# Setd1a heterozygous loss-of-function versus wild type: mouse frontal cortex synaptosomal fraction at postnatal day 7

Setd1a encodes a histone H3 lysine 4 methyltransferase, and heterozygous loss-of-function variants in the human gene are a strong risk factor for schizophrenia. Male heterozygous mice carrying a knockout-first Setd1a allele were compared with wild-type littermates at postnatal day 7. Crude synaptosomal fractions from frontal cortex were analysed by label-free mass spectrometry.

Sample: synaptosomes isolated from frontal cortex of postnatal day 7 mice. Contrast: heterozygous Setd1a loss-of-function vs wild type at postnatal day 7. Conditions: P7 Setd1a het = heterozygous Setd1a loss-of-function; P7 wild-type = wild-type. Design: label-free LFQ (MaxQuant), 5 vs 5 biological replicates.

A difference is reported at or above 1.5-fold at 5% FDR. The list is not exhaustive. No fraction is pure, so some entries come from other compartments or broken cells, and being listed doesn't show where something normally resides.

Of 3035 proteins compared, none was higher and 1 lower in “P7 Setd1a het” than in “P7 wild-type”.

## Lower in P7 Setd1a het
  Pura	1.5-fold, q=0.03

Pur-alpha (Pura), a single-stranded DNA- and RNA-binding protein involved in neuronal mRNA transport and transcription, passes at this age. It is lower in heterozygous mice. Its abundance in the synaptosomal fraction also changes strongly with age, so the genotype difference is small relative to the developmental trend.